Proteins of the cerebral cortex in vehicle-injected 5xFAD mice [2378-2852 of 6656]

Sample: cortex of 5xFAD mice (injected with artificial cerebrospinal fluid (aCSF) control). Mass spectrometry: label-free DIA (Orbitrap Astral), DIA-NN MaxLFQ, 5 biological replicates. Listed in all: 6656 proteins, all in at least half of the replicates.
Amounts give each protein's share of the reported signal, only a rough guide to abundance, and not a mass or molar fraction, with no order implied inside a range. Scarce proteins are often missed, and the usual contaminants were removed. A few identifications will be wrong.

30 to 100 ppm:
gene,name
2310061I04Rik,RIKEN cDNA 2310061I04 gene
Abcb8,Mitochondrial potassium channel ATP-binding subunit
Abcd3,ATP-binding cassette sub-family D member 3
Abcg2,Broad substrate specificity ATP-binding cassette transporter ABCG2
Actn4,Alpha-actinin-4
Adgrg1,Adhesion G-protein coupled receptor G1
Agl,Glycogen debranching enzyme
Akap10,"A-kinase anchor protein 10, mitochondrial"
Aldh1a2,Retinal dehydrogenase 2
Alg10b,"Dol-P-Glc:Glc(2)Man(9)GlcNAc(2)-PP-Dol alpha-1,2-glucosyltransferase"
Anapc4,Anaphase-promoting complex subunit 4
Anpep,Aminopeptidase N
Ap3s2,AP-3 complex subunit sigma-2
Appl2,DCC-interacting protein 13-beta
Araf,Serine/threonine-protein kinase A-Raf
Arhgap25,Rho GTPase-activating protein 25
Ark2n,Protein ARK2N
Arrb1,Beta-arrestin-1
Atg4b,Cysteine protease ATG4B
Bcam,Basal cell adhesion molecule
Bpgm,Bisphosphoglycerate mutase
Cab39l,Calcium-binding protein 39-like
Camk2b,Calcium/calmodulin-dependent protein kinase type II subunit beta
Ccar2,Cell cycle and apoptosis regulator protein 2
Ccsap,"Centriole, cilia and spindle-associated protein"
Celf3,CUGBP Elav-like family member 3
Cers1,Ceramide synthase 1
Ces1c,Carboxylesterase 1C
Chchd7,Coiled-coil-helix-coiled-coil-helix domain-containing protein 7
Chm,Rab proteins geranylgeranyltransferase component A 1
Clcn4,H(+)/Cl(-) exchange transporter 4
Clec2l,C-type lectin domain family 2 member L
Clip3,CAP-Gly domain-containing linker protein 3
Cnot6l,CCR4-NOT transcription complex subunit 6-like
Cntnap5a,Contactin-associated protein like 5-1
Cog7,Conserved oligomeric Golgi complex subunit 7
Cope,Coatomer subunit epsilon
Cpsf1,Cleavage and polyadenylation specificity factor subunit 1
Cpt1a,"Carnitine O-palmitoyltransferase 1, liver isoform"
Cryzl2,Quinone oxidoreductase-like protein 2
Cttn,Src substrate cortactin
Cyp4x1,Cytochrome P450 4X1
Dcun1d3,DCN1-like protein 3
Ddx19a,ATP-dependent RNA helicase DDX19A
Dhrs7b,Dehydrogenase/reductase SDR family member 7B
Dmac2l,"ATP synthase subunit s, mitochondrial"
Dock1,Dedicator of cytokinesis protein 1
Dpy30,Protein dpy-30 homolog
Ece2/Eef1akmt4-Ece2,Endothelin-converting enzyme 2
Eefsec,Selenocysteine-specific elongation factor
Efnb2,Ephrin-B2
Efr3b,Protein EFR3 homolog B
Eif2b1,Translation initiation factor eIF2B subunit alpha
Eif2s2,Eukaryotic translation initiation factor 2 subunit 2
Eif4a2,Eukaryotic initiation factor 4A-II
Eif4b,Eukaryotic translation initiation factor 4B
Eml2,Echinoderm microtubule-associated protein-like 2
Enah,Protein enabled homolog
Fam217b,"Family with sequence similarity 217, member B"
Fat1,FAT atypical cadherin 1
Flad1,FAD synthase
Flot2,Flotillin-2
Gatm,"Glycine amidinotransferase, mitochondrial"
Gba2,Non-lysosomal glucosylceramidase
Gng7,Guanine nucleotide-binding protein G(I)/G(S)/G(O) subunit gamma-7
Grid1,"Glutamate receptor ionotropic, delta-1"
Gsdme,Gasdermin-E
Gstm4,Glutathione S-transferase Mu 4
Hccs,Holocytochrome c-type synthase
Hhatl,Protein-cysteine N-palmitoyltransferase HHAT-like protein
Hnrnpu,Heterogeneous nuclear ribonucleoprotein U
Icam1,Intercellular adhesion molecule 1
Ift22,Intraflagellar transport protein 22 homolog
Igha,Immunoglobulin heavy constant alpha
Kcnc2,Voltage-gated potassium channel KCNC2
Kcnip3,Calsenilin
Kcnip4,Kv channel-interacting protein 4
Kif21a,Kinesin-like protein KIF21A
Kit,Mast/stem cell growth factor receptor Kit
Klc1,Kinesin light chain 1
Lamtor1,Ragulator complex protein LAMTOR1
Lgmn,Legumain
Lingo2,Leucine-rich repeat and immunoglobulin-like domain-containing nogo receptor-interacting protein 2
Lrsam1,E3 ubiquitin-protein ligase LRSAM1
Lsm8,U6 snRNA-associated Sm-like protein LSm8
Maip1,"m-AAA protease-interacting protein 1, mitochondrial"
Man1a2,"Mannosyl-oligosaccharide 1,2-alpha-mannosidase IB"
Man2b2,Epididymis-specific alpha-mannosidase
Mapk14,Mitogen-activated protein kinase 14
Mgarp,Protein MGARP
Mtco1,Cytochrome c oxidase subunit 1
Mterf2,"Transcription termination factor 2, mitochondrial"
Nav3,Neuron navigator 3
Ncapd2,Condensin complex subunit 1
Ncln,BOS complex subunit NCLN
Ndufaf7,"Protein arginine methyltransferase NDUFAF7, mitochondrial"
Necab1,N-terminal EF-hand calcium-binding protein 1
Nek7,Serine/threonine-protein kinase Nek7
Npc1,NPC intracellular cholesterol transporter 1
Npm1,Nucleophosmin
Nucb2,Nucleobindin-2
Nudcd1,NudC domain-containing protein 1
Nudt16,U8 snoRNA-decapping enzyme
Nup54,Nuclear pore complex protein Nup54
Oplah,5-oxoprolinase
Ostf1,Osteoclast-stimulating factor 1
P33monox,Putative monooxygenase p33MONOX
P4ha1,Prolyl 4-hydroxylase subunit alpha-1
Pank4,4'-phosphopantetheine phosphatase
Pcbd2,Pterin-4-alpha-carbinolamine dehydratase 2
Pcnx3,Pecanex-like protein 3
Pcnx4,Pecanex-like protein 4
Penk,Proenkephalin-A
Pithd1,PITH domain-containing protein 1
Plin4,Perilipin-4
Poldip3,Polymerase delta-interacting protein 3
Ppif,"Peptidyl-prolyl cis-trans isomerase F, mitochondrial"
Ppp1r3g,Protein phosphatase 1 regulatory subunit 3G
Prepl,Prolyl endopeptidase-like
Prkcb,Protein kinase C beta type
Prmt5,Protein arginine N-methyltransferase 5
Ptbp2,Polypyrimidine tract-binding protein 2
Ptgds,Prostaglandin-H2 D-isomerase
Ptpmt1,Phosphatidylglycerophosphatase and protein-tyrosine phosphatase 1
Puf60,Poly(U)-binding-splicing factor PUF60
Q8C3W1,Uncharacterized protein C1orf198 homolog
Q9CYI0,Protein Njmu-R1
Rab1a,Ras-related protein Rab-1A
Ramac,RNA guanine-N7 methyltransferase activating subunit
Rap1gap,Rap1 GTPase-activating protein 1
Rap1gap2,Rap1 GTPase-activating protein 2
Rcan1,Calcipressin-1
Rcc2,Protein RCC2
Rplp0,Large ribosomal subunit protein uL10
Ryr2,Ryanodine receptor 2
S100a1,Protein S100-A1
Selenot,Thioredoxin reductase-like selenoprotein T
Sema4d,Semaphorin-4D
Serpina3k,Serine protease inhibitor A3K
Serpinc1,Antithrombin-III
Sestd1,SEC14 domain and spectrin repeat-containing protein 1
Sh3kbp1,SH3 domain-containing kinase-binding protein 1
Slc15a2,Solute carrier family 15 member 2
Slc25a10,Mitochondrial dicarboxylate carrier
Slc25a13,"Electrogenic aspartate/glutamate antiporter SLC25A13, mitochondrial"
Slc29a2,Equilibrative nucleoside transporter 2
Slc49a4,Solute carrier family 49 member 4
Slc7a3,Cationic amino acid transporter 3
Smpd3,Sphingomyelin phosphodiesterase 3
Smyd5,Protein-lysine N-trimethyltransferase SMYD5
Snu13,NHP2-like protein 1
Snx13,Sorting nexin-13
Snx19,Sorting nexin-19
Sos1,Son of sevenless homolog 1
Spryd4,SPRY domain-containing protein 4
Srgap2,SLIT-ROBO Rho GTPase-activating protein 2
Stk26,Serine/threonine-protein kinase 26
Swi5,DNA repair protein SWI5 homolog
Tbc1d22a,TBC1 domain family member 22A
Tbc1d22b,"TBC1 domain family, member 22B"
Thnsl1,Threonine synthase-like 1
Thoc1,THO complex subunit 1
Tigar,"Fructose-2,6-bisphosphatase TIGAR"
Tmem19,Transmembrane protein 19
Tmem266,Transmembrane protein 266
Tmsb15b1,Thymosin beta
Tns3,Tensin-3
Tpm1,Tropomyosin alpha-1 chain
Trappc12,Trafficking protein particle complex subunit 12
Tsc22d3,TSC22 domain family protein 3
Tsfm,"Elongation factor Ts, mitochondrial"
Tspan9,Tetraspanin-9
Tusc2,Tumor suppressor candidate 2
Tyw5,tRNA wybutosine-synthesizing protein 5
Ubap2l,Ubiquitin-associated protein 2-like
Ube2d1,Ubiquitin-conjugating enzyme E2 D1
Vcpip1,Deubiquitinating protein VCPIP1
Vkorc1l1,Vitamin K epoxide reductase complex subunit 1-like protein 1
Vldlr,Very low-density lipoprotein receptor
Vmp1,Vacuole membrane protein 1
Vps53,Vacuolar protein sorting-associated protein 53 homolog
Vti1a,Vesicle transport through interaction with t-SNAREs homolog 1A
Wdr13,WD repeat-containing protein 13
Wipf1,WAS/WASL-interacting protein family member 1
Yjefn3,YjeF N-terminal domain-containing protein 3
Zyg11b,Protein zyg-11 homolog B

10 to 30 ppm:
gene,protein name
2410004B18Rik,RIKEN cDNA 2410004B18 gene
2900026A02Rik,RIKEN cDNA 2900026A02 gene
Abca1,Phospholipid-transporting ATPase ABCA1
Abi2,Abl interactor 2
Acadsb,"Short/branched chain specific acyl-CoA dehydrogenase, mitochondrial"
Acox3,Peroxisomal acyl-coenzyme A oxidase 3
Actr1a,Alpha-centractin
Adam11,Disintegrin and metalloproteinase domain-containing protein 11
Adamts18,A disintegrin and metalloproteinase with thrombospondin motifs 18
Adcy2,Adenylate cyclase type 2
Adi1,Acireductone dioxygenase
Aga,N(4)-(beta-N-acetylglucosaminyl)-L-asparaginase
Alg11,"GDP-Man:Man(3)GlcNAc(2)-PP-Dol alpha-1,2-mannosyltransferase"
Alg5,Dolichyl-phosphate beta-glucosyltransferase
Alyref,THO complex subunit 4
Amacr,Alpha-methylacyl-CoA racemase
Apbb1,Amyloid beta precursor protein binding family B member 1
Apbb1ip,Amyloid beta A4 precursor protein-binding family B member 1-interacting protein
Apoa4,Apolipoprotein A-IV
Arfgap1,ADP-ribosylation factor GTPase-activating protein 1
Arhgap17,Rho GTPase-activating protein 17
Arhgef11,Rho guanine nucleotide exchange factor (GEF) 11
Armc8,Armadillo repeat-containing protein 8
Arpp21,cAMP-regulated phosphoprotein 21
Arsa,Arylsulfatase A
Astn1,Astrotactin-1
Atp9a,Probable phospholipid-transporting ATPase IIA
Bace1,Beta-secretase 1
Bloc1s1,Biogenesis of lysosome-related organelles complex 1 subunit 1
Bmerb1,bMERB domain-containing protein 1
Bod1l,Biorientation of chromosomes in cell division protein 1-like 1
Bpnt2,"Golgi-resident adenosine 3',5'-bisphosphate 3'-phosphatase"
Bscl2,Seipin
Bsdc1,BSD domain-containing protein 1
Ca8,Carbonic anhydrase-related protein
Cald1,Caldesmon 1
Cand2,Cullin-associated NEDD8-dissociated protein 2
Capn1,Calpain-1 catalytic subunit
Casp3,Caspase-3
Cast,Calpastatin
Cd38,ADP-ribosyl cyclase/cyclic ADP-ribose hydrolase 1
Cd63,CD63 antigen
Cdc42ep4,Cdc42 effector protein 4
Cds1,Phosphatidate cytidylyltransferase 1
Chn1,N-chimaerin
Clcc1,Chloride channel CLIC-like protein 1
Clns1a,Methylosome subunit pICln
Cmc4,Cx9C motif-containing protein 4
Cmip,C-Maf-inducing protein
Cmtr1,Cap-specific mRNA (nucleoside-2'-O-)-methyltransferase 1
Cog3,Conserved oligomeric Golgi complex subunit 3
Commd4,COMM domain-containing protein 4
Commd9,COMM domain-containing protein 9
Cops7b,COP9 signalosome complex subunit 7b
Coq10a,Coenzyme Q10A
Coq5,"2-methoxy-6-polyprenyl-1,4-benzoquinol methylase, mitochondrial"
Coro1b,Coronin-1B
Cox17,Cytochrome c oxidase copper chaperone
Cpne9,Copine-9
Csk,Tyrosine-protein kinase CSK
Csmd2,CUB and Sushi multiple domains 2
Ctsc,Dipeptidyl peptidase 1
Ctsf,Cathepsin F
Cuedc2,CUE domain-containing protein 2
Cyp4f14,Leukotriene-B4 omega-hydroxylase 3
Cyp51a1,Lanosterol 14-alpha demethylase
D17h6s53e,Uncharacterized protein C6orf47 homolog
Daam1,Disheveled-associated activator of morphogenesis 1
Daglb,Diacylglycerol lipase-beta
Dars1,"Aspartate--tRNA ligase, cytoplasmic"
Dcc,Netrin receptor DCC
Dclk2,Serine/threonine-protein kinase DCLK2
Dctn5,Dynactin subunit 5
Dcxr,L-xylulose reductase
Dido1,Death-inducer obliterator 1
Dmwd,Dystrophia myotonica WD repeat-containing protein
Dock9,Dedicator of cytokinesis protein 9
Dr1,Protein Dr1
Dtna,Dystrobrevin alpha
Ears2,"Nondiscriminating glutamyl-tRNA synthetase EARS2, mitochondrial"
Eif3j1/Eif3j2,Eukaryotic translation initiation factor 3 subunit J-A
Eif3l,Eukaryotic translation initiation factor 3 subunit L
Emc4,ER membrane protein complex subunit 4
Emc8,ER membrane protein complex subunit 8
Eml1,Echinoderm microtubule-associated protein-like 1
Enpp4,Bis(5'-adenosyl)-triphosphatase enpp4
Ephb2,Ephrin type-B receptor 2
Eprs1,Bifunctional glutamate/proline--tRNA ligase
Eps8l2,Epidermal growth factor receptor kinase substrate 8-like protein 2
Esyt2,Extended synaptotagmin-2
Etnk1,Ethanolamine kinase 1
Evl,Ena/VASP-like protein
Fads2,Acyl-CoA 6-desaturase
FAM120A,Constitutive coactivator of PPAR-gamma-like protein 1
Fam131b,Protein FAM131B
Fam234a,Protein FAM234A
Fcgr1,High affinity immunoglobulin gamma Fc receptor I
Fhip2a,FHF complex subunit HOOK interacting protein 2A
Fnta,Protein farnesyltransferase/geranylgeranyltransferase type-1 subunit alpha
Fry,Protein furry homolog
Gabbr1,Gamma-aminobutyric acid type B receptor subunit 1
Gale,UDP-glucose 4-epimerase
Gapvd1,GTPase-activating protein and VPS9 domain-containing protein 1
Gatb,"Glutamyl-tRNA(Gln) amidotransferase subunit B, mitochondrial"
Gatc,"Glutamyl-tRNA(Gln) amidotransferase subunit C, mitochondrial"
Gbp6,Guanylate-binding protein 6
Gcdh,"Glutaryl-CoA dehydrogenase, mitochondrial"
Gdpgp1,GDP-D-glucose phosphorylase 1
Gemin5,Gem-associated protein 5
Gfm1,"Elongation factor G, mitochondrial"
Ggps1,Geranylgeranyl pyrophosphate synthase
Gpld1,Phosphatidylinositol-glycan-specific phospholipase D
Gpr107,Protein GPR107
Grb2,Growth factor receptor-bound protein 2
Grik3,"Glutamate receptor ionotropic, kainate 3"
Grin1,"Glutamate receptor ionotropic, NMDA 1"
Gsdmd,Gasdermin-D
Hip1r,Huntingtin-interacting protein 1-related protein
Hmgb3,High mobility group protein B3
Hnrnpa2b1,Heterogeneous nuclear ribonucleoproteins A2/B1
Hnrnpa3,Heterogeneous nuclear ribonucleoprotein A3
Hopx,Homeodomain-only protein
Hspb1,Heat shock protein beta-1
Htatip2,Protein HTATIP2
Ighg1,Ig gamma-1 chain C region secreted form
Ighm,Immunoglobulin heavy constant mu
Irf2bp1,Interferon regulatory factor 2-binding protein 1
Jchain,Immunoglobulin J chain
Jpt2,Jupiter microtubule associated homolog 2
Kcnab2,Voltage-gated potassium channel subunit beta-2
Kcnc3,Voltage-gated potassium channel KCNC3
Khdrbs1,"KH domain-containing, RNA-binding, signal transduction-associated protein 1"
Lhfpl4,LHFPL tetraspan subfamily member 4 protein
Lpcat3,Lysophospholipid acyltransferase 5
Lrfn4,Leucine-rich repeat and fibronectin type-III domain-containing protein 4
Lrpap1,Alpha-2-macroglobulin receptor-associated protein
Ltn1,E3 ubiquitin-protein ligase listerin
Macrod2,ADP-ribose glycohydrolase MACROD2
Man1a1,"Mannosyl-oligosaccharide 1,2-alpha-mannosidase IA"
Map2k2,Dual specificity mitogen-activated protein kinase kinase 2
Mapk8,Mitogen-activated protein kinase 8
Mark2,Serine/threonine-protein kinase MARK2
Mars2,"Methionine--tRNA ligase, mitochondrial"
Mertk,Tyrosine-protein kinase Mer
Mia3,Transport and Golgi organization protein 1 homolog
Micu3,"Calcium uptake protein 3, mitochondrial"
Mindy1,Ubiquitin carboxyl-terminal hydrolase MINDY-1
Mindy2,Ubiquitin carboxyl-terminal hydrolase MINDY-2
Minpp1,Multiple inositol polyphosphate phosphatase 1
Mpzl1,Myelin protein zero-like protein 1
Msmo1,Methylsterol monooxygenase 1
Mvd,Diphosphomevalonate decarboxylase
Mybbp1a,Myb-binding protein 1A
Mycbp,c-Myc-binding protein
Mylk,"Myosin light chain kinase, smooth muscle"
Myo1d,Unconventional myosin-Id
Naa20,N-alpha-acetyltransferase 20
Nanp,N-acylneuraminate-9-phosphatase
Ncbp2as2,Ncbp2 antisense 2 (head to head)
Nckap1l,Nck-associated protein 1-like
Ndfip1,NEDD4 family-interacting protein 1
Nova1,RNA-binding protein Nova-1
Nt5c3b,7-methylguanosine phosphate-specific 5'-nucleotidase
Nup50,Nuclear pore complex protein Nup50
Nup62,Nuclear pore glycoprotein p62
Ogfr,Opioid growth factor receptor
Pabir1,P2R1A-PPP2R2A-interacting phosphatase regulator 1
Pank2,"Pantothenate kinase 2, mitochondrial"
Parg,Poly(ADP-ribose) glycohydrolase
Parva,Alpha-parvin
Pc,"Pyruvate carboxylase, mitochondrial"
Pcdh17,Protocadherin 17
Pcsk2,Neuroendocrine convertase 2
Pdcl3,Phosducin-like protein 3
Pde6d,"Retinal rod rhodopsin-sensitive cGMP 3',5'-cyclic phosphodiesterase subunit delta"
Pdlim5,PDZ and LIM domain protein 5
Pik3r4,Phosphoinositide 3-kinase regulatory subunit 4
Pin1,Peptidyl-prolyl cis-trans isomerase NIMA-interacting 1
Pip4p1,"Type 1 phosphatidylinositol 4,5-bisphosphate 4-phosphatase"
Pip5k1c,Phosphatidylinositol 4-phosphate 5-kinase type-1 gamma
Pitpnm1,Membrane-associated phosphatidylinositol transfer protein 1
Plcd1,"1-phosphatidylinositol 4,5-bisphosphate phosphodiesterase delta-1"
Plce1,"1-phosphatidylinositol 4,5-bisphosphate phosphodiesterase epsilon-1"
Plpp6,Polyisoprenoid diphosphate/phosphate phosphohydrolase PLPP6
Plxdc2,Plexin domain-containing protein 2
Pnkp,Bifunctional polynucleotide phosphatase/kinase
Ppm1l,Protein phosphatase 1L
Ppp6r2,Serine/threonine-protein phosphatase 6 regulatory subunit 2
Ppp6r3,Serine/threonine-protein phosphatase 6 regulatory subunit 3
Prune2,Protein prune homolog 2
Psmb9,Proteasome subunit beta type-9
Ptpn9,Tyrosine-protein phosphatase non-receptor type 9
Pycr3,Pyrroline-5-carboxylate reductase 3
Q8BGK9,Uncharacterized protein C3orf18 homolog
Q9CRC3,UPF0235 protein C15orf40 homolog
Q9D9H8,Mitochondrial protein C2orf69 homolog
Qars1,Glutamine--tRNA ligase
QNG1,Queuosine 5'-phosphate N-glycosylase/hydrolase
Rab15,Ras-related protein Rab-15
Rabl6,Rab-like protein 6
Ralgapa1,Ral GTPase-activating protein subunit alpha-1
Raph1,Ras association (RalGDS/AF-6) and pleckstrin homology domains 1
Retreg2,Reticulophagy regulator 2
Rgs12,Regulator of G-protein signaling 12
Rhot2,Mitochondrial Rho GTPase 2
Rilpl2,RILP-like protein 2
Rims3,Regulating synaptic membrane exocytosis protein 3
Ripor1,Rho family-interacting cell polarization regulator 1
Rnf141,RING finger protein 141
Rprd1b,Regulation of nuclear pre-mRNA domain-containing protein 1B
RtcA,RNA 3'-terminal phosphate cyclase
Rusf1,RUS family member 1
Scn2b,Sodium channel regulatory subunit beta-2
Scpep1,Retinoid-inducible serine carboxypeptidase
Scrn2,Secernin-2
Sec13,Protein SEC13 homolog
Sec23a,Protein transport protein Sec23A
Sec61a1,Protein transport protein Sec61 subunit alpha isoform 1
Sema7a,Semaphorin-7A
Serbp1,SERPINE1 mRNA-binding protein 1
Sergef,Secretion-regulating guanine nucleotide exchange factor
Sf3a1,Splicing factor 3A subunit 1
Sf3a3,Splicing factor 3A subunit 3
Sf3b2,Splicing factor 3B subunit 2
Sgsm1,Small G protein signaling modulator 1
Shisa7,Protein shisa-7
Siae,Sialate O-acetylesterase
Sidt1,SID1 transmembrane family member 1
Sik3,Serine/threonine-protein kinase SIK3
Sil1,Nucleotide exchange factor SIL1
Slc22a4,Solute carrier family 22 member 4
Slc25a19,Mitochondrial thiamine pyrophosphate carrier
Slc25a24,Mitochondrial adenyl nucleotide antiporter SLC25A24
Slc25a42,Mitochondrial coenzyme A transporter SLC25A42
Slc33a1,Acetyl-coenzyme A transporter 1
Slc35e1,Solute carrier family 35 member E1
Slc37a4,"Solute carrier family 37 (glucose-6-phosphate transporter), member 4"
Slc39a10,Zinc transporter ZIP10
Smarce1,SWI/SNF-related matrix-associated actin-dependent regulator of chromatin subfamily E member 1
Snapin,SNARE-associated protein Snapin
Sntb2,Beta-2-syntrophin
Spart,Spartin
Spg21,Maspardin
Spryd7,SPRY domain-containing protein 7
Srcin1,SRC kinase signaling inhibitor 1
Srprb,Signal recognition particle receptor subunit beta
Ssb,Lupus La protein homolog
St8sia3,"Alpha-N-acetylneuraminate alpha-2,8-sialyltransferase ST8SIA3"
Stam2,Signal transducing adapter molecule 2
Strn4,Striatin-4
Stxbp5,Syntaxin-binding protein 5
Syncrip,Heterogeneous nuclear ribonucleoprotein Q
Syne1,Nesprin-1
Tango2,Transport and Golgi organization 2 homolog
Tbc1d15,TBC1 domain family member 15
Tbc1d9b,TBC1 domain family member 9B
Tbcel,Tubulin-specific chaperone cofactor E-like protein
Tbrg4,FAST kinase domain-containing protein 4
Tcp11l1,T-complex protein 11-like protein 1
Tiam2,Rho guanine nucleotide exchange factor TIAM2
Timm29,Mitochondrial import inner membrane translocase subunit Tim29
Tmem132a,Transmembrane protein 132A
Tmem160,Transmembrane protein 160
Tmem167a,Protein kish-A
Tmem214,Transmembrane protein 214
Tmem68,DGAT1/2-independent enzyme synthesizing storage lipids
Tnfrsf21,Tumor necrosis factor receptor superfamily member 21
Tom1l1,TOM1-like protein 1
Trappc5,Trafficking protein particle complex subunit 5
Ttll12,Tubulin--tyrosine ligase-like protein 12
Txndc15,Thioredoxin domain-containing protein 15
Txndc9,Thioredoxin domain-containing protein 9
Ubap1,Ubiquitin-associated protein 1
Ube2j1,Ubiquitin-conjugating enzyme E2 J1
Ube4a,Ubiquitin conjugation factor E4 A
Uck1,Uridine-cytidine kinase 1
Urod,Uroporphyrinogen decarboxylase
Usp7,Ubiquitin carboxyl-terminal hydrolase 7
Vars1,Valine--tRNA ligase
Vps16,Vacuolar protein sorting-associated protein 16 homolog
Vti1b,Vesicle transport through interaction with t-SNAREs homolog 1B
Wdr37,WD repeat-containing protein 37
Wdr48,WD repeat-containing protein 48
Wipi2,WD repeat domain phosphoinositide-interacting protein 2
Xdh,Xanthine dehydrogenase/oxidase
Xrn2,5'-3' exoribonuclease 2
Yif1b,Protein YIF1B
Yrdc,Threonylcarbamoyl-AMP synthase
Zbtb8os,Protein archease